Title: Gsg1l (Germ cell-specific gene 1-like protein), Mus musculus

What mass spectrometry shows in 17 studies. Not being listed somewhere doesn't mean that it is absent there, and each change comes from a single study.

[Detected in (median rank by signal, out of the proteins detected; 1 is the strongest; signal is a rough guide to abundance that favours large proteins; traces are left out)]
* prefrontal cortex	#3600 of 6400 (1 study)
* brain	#3900 of 6400 (6 studies, 2900 to 5600)
* striatum	#4200 of 7200 (2 studies, 3600 to 4800)
* cerebral cortex	#4500 of 6900 (4 studies, 4100 to 5400)

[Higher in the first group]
* 3 months vs 1 month old, wild type [crude synaptic vesicle fraction from brains of mice]: 1.5-fold (n=3)

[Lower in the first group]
* CMTR1 conditional knockout (Emx1-Cre) vs wild type [hippocampus of 10-week-old male mice]: 1.3-fold (n=4)

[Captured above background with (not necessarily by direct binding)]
* PSD95 intrabody-TurboID vs control TurboID, wild-type mice, 1 month [biotinylated proteins captured from hippocampal CA1 pyramidal neurons of mice]: 3.6-fold (n=4)
* PSD95 intrabody-TurboID vs control TurboID, AppNL-G-F mice, 1 month [biotinylated proteins captured from hippocampal CA1 pyramidal neurons of mice]: 5.2-fold (n=4)
* PSD95 intrabody-TurboID vs control TurboID, wild-type mice, 6 months [biotinylated proteins captured from hippocampal CA1 pyramidal neurons of mice]: 5.3-fold (n=4)
* PSD95 intrabody-TurboID vs control TurboID, AppNL-G-F mice, 6 months [biotinylated proteins captured from hippocampal CA1 pyramidal neurons of mice]: 5.8-fold (n=4); this study has 3 more such comparisons
* PSD-targeted TurboID vs no TurboID [streptavidin pull-downs from somatosensory cortex of Sim1-Cre mice (layer 5 PT neurons)]: 2.4-fold (n=2)

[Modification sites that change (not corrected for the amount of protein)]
* S274 phosphorylation (D3Z7H4): pilocarpine-induced status epilepticus vs mock treatment, both 24 h after, diazepam given to both [hippocampus of adult male C57BL/6N mice]: 1.6-fold lower (n=4)